## Developmentally regulated GTP-binding protein (TCDM_06584) in Trypanosoma cruzi

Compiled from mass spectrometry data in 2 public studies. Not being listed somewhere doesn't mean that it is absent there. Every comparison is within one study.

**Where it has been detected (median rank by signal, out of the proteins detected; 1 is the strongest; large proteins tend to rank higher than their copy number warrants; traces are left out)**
* cultured cells  #670 of 3400 (2 studies, 580 to 760)
* cultured cells (Trypanosoma cruzi with Rattus norvegicus)  #870 of 3100 (1 study)

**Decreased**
* Trypanosoma cruzi Sylvio X10 metacyclic trypomastigotes purified from culture vs Trypanosoma cruzi Sylvio X10 epimastigotes from axenic culture | metacyclic trypomastigotes vs epimastigotes | 1.6x (n=4)
* Trypanosoma cruzi Sylvio X10 amastigotes purified from infected H9-C2 cardiomyocyte cultures vs Trypanosoma cruzi Sylvio X10 epimastigotes from axenic culture | amastigotes vs epimastigotes | 1.4x (n=4)